# Homo sapiens NUP50 Nuclear pore complex protein Nup50 (entries 1 to 225 of 902)

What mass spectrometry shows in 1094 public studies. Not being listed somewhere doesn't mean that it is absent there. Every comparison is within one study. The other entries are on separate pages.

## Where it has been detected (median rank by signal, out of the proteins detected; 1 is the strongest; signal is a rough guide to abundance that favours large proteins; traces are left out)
- NCI-H929 cells	no. 260 of 8500 (1 study)
- Hep3B2.1-7 cells	no. 250 of 6600 (1 study)
- JJN-3 cells	no. 280 of 8400 (1 study)
- mature monocyte-derived dendritic cells (Homo sapiens with human herpesvirus 1)	no. 200 of 3800 (1 study)
- RC-K8 cells	no. 310 of 7800 (1 study)
- KBM-7 cells	no. 320 of 7500 (1 study)
- K029A cells	no. 300 of 6600 (1 study)
- cultured breast cell line	no. 360 of 6900 (1 study)
- D283 Med cells	no. 580 of 9600 (1 study)
- Merkel cell carcinoma xenograft tumor (Homo sapiens with Mus musculus)	no. 620 of 11000 (1 study)
- Panc 10.05 cells	no. 450 of 5500 (1 study)
- mammary xenograft tumor (Homo sapiens with Mus musculus)	no. 610 of 8100 (1 study)
- NALM-6 cells	no. 620 of 8100 (1 study)
- 1321N1 cells	no. 720 of 11000 (1 study)
- SNU-423 cells	no. 570 of 6600 (1 study)
- SNU-C5 cells (Homo sapiens with Escherichia coli)	no. 680 of 9100 (1 study)
- SNU-C5 cells	no. 660 of 8000 (1 study)
- PL-21 cells	no. 580 of 5700 (1 study)
- SK-MEL-28 cells	no. 640 of 7000 (2 studies, 620 to 660)
- CD34+ hematopoietic stem/progenitor cells	no. 680 of 7000 (1 study)
- OMM2.3 cells	no. 480 of 3300 (1 study)
- GSC456 glioblastoma stem cells	no. 700 of 7000 (1 study)
- MOLT-4 cells	no. 630 of 5600 (2 studies, 540 to 710)
- PLB-985 cells	no. 650 of 5900 (1 study)
- telencephalic organoids	no. 680 of 5900 (1 study)
- embryoid bodies	no. 750 of 7200 (1 study)
- Huh7 cells (Homo sapiens with MERS coronavirus)	no. 740 of 6900 (1 study)
- monocyte-derived mature dendritic cells (Homo sapiens with Human alphaherpesvirus 1)	no. 570 of 3900 (1 study)
- SKM-1 cells	no. 700 of 6000 (1 study)
- SEM cells	no. 850 of 8100 (1 study)
- ovarian clear cell carcinoma cells	no. 740 of 6100 (1 study)
- CD4+ T cells	no. 850 of 7700 (3 studies, 710 to 1300)
- giant cell tumor of bone cells	no. 820 of 7000 (1 study)
- hESC-derived organoids	no. 830 of 7200 (1 study)
- LM2 cells	no. 850 of 7400 (1 study)
- GP2d cells	no. 790 of 6200 (1 study)
- T-ALL cells	no. 690 of 4800 (2 studies, 560 to 820)
- prostate tumor orthograft (Homo sapiens with Mus musculus)	no. 540 of 3000 (1 study)
- 451Lu cells	no. 630 of 4000 (1 study)
- KM12L4a cells	no. 750 of 5600 (1 study)
- ML-2 cells	no. 770 of 5800 (1 study)
- OCI-AML5 cells	no. 780 of 5900 (1 study)
- RS4;11 cells	no. 780 of 5800 (1 study)
- OCI-Ly1 cells	no. 910 of 7900 (1 study)
- HAP1 cells	no. 860 of 7000 (12 studies, middle half 780 to 1200)
- EOL-1 cells	no. 780 of 5900 (1 study)
- HMC3 cells	no. 930 of 8100 (2 studies, 880 to 970)
- LP-1 cells	no. 940 of 8100 (1 study)
- neuroblastoma cells	no. 660 of 3800 (1 study)
- mammary epithelial and breast cancer cell lines	no. 700 of 4300 (1 study)
- KG-1a cells	no. 830 of 6000 (1 study)
- renal proximal tubular epithelial cells (Homo sapiens with BK polyomavirus)	no. 930 of 7500 (1 study)
- 1BR3-hTERT cells	no. 920 of 7400 (1 study)
- peripheral blood mononuclear cells	no. 830 of 5900 (5 studies, 660 to 1700)
- renal proximal tubular epithelial cells	no. 940 of 7500 (1 study)
- HEK293T cells (Homo sapiens with Severe acute respiratory syndrome coronavirus 2)	no. 800 of 5200 (1 study)
- embryonic stem cells	no. 930 of 7100 (6 studies, 290 to 1200)
- SD-1 cells	no. 830 of 5700 (1 study)
- pluripotent stem cells	no. 840 of 5600 (1 study)
- QBI-293 cells	no. 930 of 7000 (1 study)
- induced pluripotent stem cells	no. 960 of 7200 (19 studies, middle half 840 to 1200)
- BeWo b30 cells	no. 720 of 4000 (1 study)
- urothelial cells	no. 990 of 7500 (1 study)
- Jurkat cells	no. 860 of 5600 (19 studies, middle half 620 to 1100)
- Kasumi-1 cells	no. 770 of 4500 (3 studies, 420 to 910)
- UT-7 cells	no. 890 of 5900 (1 study)
- Flp-In 293 cells	no. 1000 of 7700 (1 study)
- HCT-15 cells	no. 900 of 5900 (2 studies, 360 to 1400)
- cancer cell lines	no. 980 of 6900 (2 studies, 400 to 1600)
- mobilized peripheral blood CD34+ cells	no. 1100 of 8300 (1 study)
- activated CD4+ T cells	no. 690 of 3400 (1 study)
- SKOV3-IP1 cells	no. 930 of 6300 (1 study)
- acute myeloid leukemia cells	no. 770 of 4300 (1 study)
- H9 embryonic stem cells	no. 800 of 4600 (1 study)
- SET-2 cells	no. 920 of 5900 (1 study)
- naive pluripotent stem cells	no. 780 of 4300 (1 study)
- iPSC-derived neural cells	no. 1100 of 8300 (1 study)
- leukemic stem/progenitor cells	no. 1100 of 7800 (1 study)
- SIG-M5 cells	no. 920 of 5800 (1 study)
- 293T cells (Homo sapiens with Severe acute respiratory syndrome coronavirus 2)	no. 1000 of 7600 (1 study)
- HFFF2 cells (Homo sapiens with Human betaherpesvirus 5)	no. 1000 of 6800 (1 study)
- HEL92.1.7 cells	no. 930 of 5800 (1 study)
- N/TERT-1 keratinocytes	no. 1000 of 6900 (1 study)
- neural progenitor cells	no. 1000 of 7300 (3 studies, 880 to 1100)
- Flp-In T-REx 293 cells	no. 1100 of 8300 (1 study)
- SW1990 cells	no. 1000 of 7000 (1 study)
- fibroblasts (Homo sapiens with Human betaherpesvirus 5)	no. 1000 of 6900 (1 study)
- urothelial cells (Homo sapiens with BK polyomavirus)	no. 1100 of 7500 (1 study)
- OCI-AML3 cells	no. 820 of 4300 (3 studies, 660 to 1800)
- MM.1S cells	no. 940 of 5600 (8 studies, middle half 840 to 1200)
- HL-60 cells	no. 850 of 4500 (6 studies, 500 to 3700)
- KG-1 cells	no. 1000 of 6000 (1 study)
- SK-N-BE(2) cells	no. 1000 of 6600 (2 studies, 920 to 1200)
- OPM-2 cells	no. 1200 of 8100 (1 study)
- HPB-ALL cells	no. 740 of 3200 (1 study)
- induced regulatory T cells	no. 770 of 3500 (1 study)
- Huh7 cells (Homo sapiens with Severe acute respiratory syndrome coronavirus 2)	no. 1000 of 5900 (2 studies)
- THP-1 macrophages (Homo sapiens with Vaccinia virus)	no. 1100 of 7200 (1 study)
- osteosarcoma cells	no. 1100 of 7100 (1 study)
- lymphoma cell lines	no. 1300 of 9100 (1 study)
- ME-1 cells	no. 1000 of 5800 (1 study)
- CD8+ CAR-T cells	no. 1100 of 6400 (1 study)
- stem cell-derived islets	no. 930 of 4700 (1 study)
- RKO cells	no. 1000 of 5600 (8 studies, middle half 890 to 1100)
- brain endothelial cells	no. 1300 of 8500 (1 study)
- A549-hACE2 cells	no. 1100 of 6700 (1 study)
- A549-hACE2 cells (Homo sapiens with Severe acute respiratory syndrome coronavirus 2)	no. 1100 of 6700 (1 study)
- pancreatic cancer cell lines	no. 820 of 3500 (1 study)
- CCRF-CEM cells	no. 840 of 3600 (1 study)
- BT-20 cells	no. 1300 of 8100 (1 study)
- KARPAS-45 cells	no. 810 of 3400 (1 study)
- trophectoderm-like cells	no. 1300 of 8600 (1 study)
- lymphoblastoid cells	no. 840 of 3600 (2 studies, 770 to 920)
- hTERT RPE-1 cells	no. 1200 of 7100 (3 studies, 1100 to 1900)
- ERα-CALUX cells	no. 960 of 4700 (1 study)
- Huh7 cells (Homo sapiens with SARS coronavirus)	no. 1100 of 6500 (1 study)
- gastric cancer cell lines	no. 1200 of 7500 (1 study)
- LS180 cells	no. 1500 of 11000 (1 study)
- MV4-11 cells	no. 1100 of 6300 (6 studies, 720 to 1900)
- HEK293 Flp-In cells	no. 1300 of 8400 (1 study)
- Patu-T cells	no. 760 of 2800 (1 study)
- PNT1A cells	no. 1100 of 5300 (1 study)
- SK-N-BE(2) cells (Homo sapiens with Human alphaherpesvirus 3)	no. 1100 of 5600 (1 study)
- peripheral blood leukocytes	no. 920 of 4100 (1 study)
- TEX cells	no. 1200 of 6800 (1 study)
- HEK293T cells	no. 1000 of 5200 (47 studies, middle half 840 to 1500)
- 293T cells	no. 1100 of 5400 (2 studies)
- MEL202 R625G-DEG cells	no. 1300 of 7900 (1 study)
- spleen	no. 830 of 3200 (1 study)
- A431 cells	no. 1200 of 6200 (4 studies, 580 to 1800)
- HUVEC-CS cells	no. 1100 of 5900 (1 study)
- B cells	no. 800 of 2900 (3 studies, 560 to 1100)
- HSB-2 cells	no. 860 of 3300 (1 study)
- A2780 cells	no. 1200 of 6100 (4 studies, 250 to 1700)
- MOLM-13 cells	no. 1000 of 4800 (4 studies, 850 to 1300)
- iPSC-derived neuronal cells	no. 1300 of 7600 (1 study)
- SeAx cells	no. 880 of 3500 (1 study)
- HEL cells	no. 1100 of 5500 (1 study)
- iPS cells	no. 870 of 3400 (5 studies, 780 to 1000)
- SU.86.86 cells	no. 1300 of 7900 (1 study)
- memory T cells	no. 1100 of 5500 (1 study)
- SK-MEL-147 cells	no. 1400 of 8000 (1 study)
- SF188 cells	no. 800 of 2800 (1 study)
- cervical squamous cell carcinoma cells	no. 1200 of 6300 (1 study)
- THP-1 cells (Homo sapiens with Semliki Forest virus)	no. 1100 of 4900 (1 study)
- LOUCY cells	no. 920 of 3600 (1 study)
- SCaBER cells	no. 1100 of 5400 (1 study)
- prostate cancer cells	no. 1300 of 7100 (3 studies, 1000 to 1400)
- cultured cancer cells	no. 1400 of 8300 (1 study)
- Huh7 cells	no. 1300 of 7000 (12 studies, middle half 1100 to 1600)
- hematopoietic stem cells	no. 910 of 3500 (1 study)
- HFFF-TERT fibroblasts (Homo sapiens with Human betaherpesvirus 5)	no. 1300 of 7000 (2 studies, 1200 to 1400)
- CD4+CCR6+ T cells	no. 1100 of 5000 (1 study)
- WaGa cells (Homo sapiens with Merkel cell polyomavirus)	no. 1000 of 4200 (1 study)
- T2 cells	no. 1100 of 4700 (1 study)
- stem cell-derived cerebral organoids	no. 1200 of 5600 (1 study)
- AML cells	no. 1200 of 6000 (3 studies, 1200 to 1700)
- OV231 cells	no. 1300 of 7200 (1 study)
- H1975 cells	no. 850 of 3000 (1 study)
- Calu-3 cells	no. 1300 of 7400 (2 studies, 1100 to 1600)
- PEER cells	no. 900 of 3400 (1 study)
- SiHa cells (Homo sapiens with Human papillomavirus type 16)	no. 970 of 3900 (1 study)
- HaCaT cells (Homo sapiens with Human alphaherpesvirus 1)	no. 1200 of 5800 (1 study)
- OCI-AML2 cells	no. 1100 of 5200 (2 studies, 1100 to 1200)
- MOLT-16 cells	no. 910 of 3400 (1 study)
- regulatory T cells	no. 870 of 3100 (1 study)
- kidney endothelial cells	no. 1400 of 8500 (1 study)
- Ewing sarcoma cells	no. 1400 of 7300 (1 study)
- NCI-H23 cells	no. 1200 of 6100 (2 studies, 1100 to 1300)
- TIG-3 cells	no. 1300 of 6700 (1 study)
- lung endothelial cells	no. 1500 of 8500 (1 study)
- Mono-Mac-6 cells	no. 1200 of 6000 (1 study)
- JHOC-5 cells	no. 1300 of 6900 (2 studies, 1100 to 1500)
- bladder cancer cell lines	no. 1100 of 4900 (1 study)
- VCaP cells	no. 1300 of 6300 (2 studies, 1100 to 1500)
- NB4 cells	no. 1100 of 4900 (2 studies, 1000 to 1300)
- HT-1080 cells	no. 1200 of 5000 (5 studies, 530 to 2300)
- iPSC-derived cardiomyocyte differentiation culture	no. 1100 of 4400 (1 study)
- CD3+ T cells	no. 910 of 3100 (1 study)
- WM-266-4 cells	no. 810 of 2500 (1 study)
- T cells	no. 1000 of 3700 (7 studies, 640 to 1500)
- MNT-1 cells	no. 1200 of 5800 (2 studies, 800 to 1700)
- conventional CD4+ T cells	no. 900 of 3000 (1 study)
- medulloblastoma	no. 1400 of 7700 (2 studies, 1400 to 1500)
- naive T cells	no. 1200 of 5400 (1 study)
- PC-3 cells	no. 1300 of 6600 (8 studies, middle half 1100 to 2000)
- HCT116 cells	no. 1200 of 5100 (34 studies, middle half 900 to 1400)
- HEK293 cells	no. 1200 of 5500 (50 studies, middle half 970 to 1600)
- bone marrow mesenchymal stem cells	no. 1400 of 7100 (1 study)
- U2OS cells	no. 1200 of 4800 (20 studies, middle half 920 to 1600)
- MM6 cells	no. 1300 of 5900 (1 study)
- HaCaT cells	no. 1300 of 5800 (5 studies, 1000 to 1700)
- Hs 578T cells	no. 1200 of 5600 (2 studies, 1200 to 1300)
- T24 cells	no. 910 of 3000 (3 studies, 810 to 1200)
- T-REx-293 cells	no. 1400 of 7100 (2 studies, 1100 to 1700)
- LNCaP AI cells	no. 1400 of 6700 (1 study)
- naive B cells	no. 960 of 3300 (2 studies, 740 to 1200)
- peripheral blood leukemia cells	no. 1300 of 5600 (3 studies, 1100 to 1300)
- PEO1 cells	no. 1300 of 6300 (1 study)
- OVCAR-8 cells	no. 1300 of 6300 (2 studies, 480 to 2200)
- medulloblastoma tumor	no. 1500 of 8300 (1 study)
- Ramos cells	no. 1100 of 4500 (5 studies, 1000 to 1500)
- THP-1 cells	no. 1200 of 4800 (16 studies, middle half 930 to 1900)
- HPNE cells	no. 1200 of 4900 (1 study)
- luminal progenitor cells	no. 1300 of 5800 (1 study)
- DLD-1 cells	no. 1100 of 3800 (9 studies, middle half 780 to 1200)
- iPSC-derived cardiomyocytes	no. 1300 of 6200 (3 studies, 1300 to 1500)
- epithelial cells	no. 910 of 2900 (1 study)
- MelJuSo cells	no. 1200 of 5000 (2 studies, 600 to 1800)
- OECM-1 cells	no. 1400 of 6700 (1 study)
- neural stem cells	no. 1600 of 8400 (2 studies, 1500 to 1600)
- MDA-MB-231-LM2 cells	no. 1300 of 5600 (1 study)
- BLM cells	no. 1500 of 7700 (1 study)
- SW620 cells	no. 1400 of 6500 (5 studies, 1200 to 2000)
- hCMEC/D3 cells	no. 1300 of 5500 (2 studies, 1100 to 1500)
- urothelial tumoroids	no. 1100 of 3800 (1 study)
- neurons	no. 1300 of 5800 (1 study)
- A431/CCKBR cells	no. 1000 of 3500 (1 study)
- iPSC-derived podocytes	no. 1000 of 3400 (1 study)
- PeTa cells	no. 1100 of 3700 (1 study)
- SW480 cells	no. 1400 of 6700 (8 studies, middle half 1200 to 1700)
- WM239A cells	no. 1500 of 7200 (1 study)
- double-positive cells	no. 1300 of 5800 (1 study)
- diffuse intrinsic pontine glioma cells	no. 900 of 2600 (1 study)
- fibroblasts (Homo sapiens with Murine respirovirus)	no. 1500 of 7300 (1 study)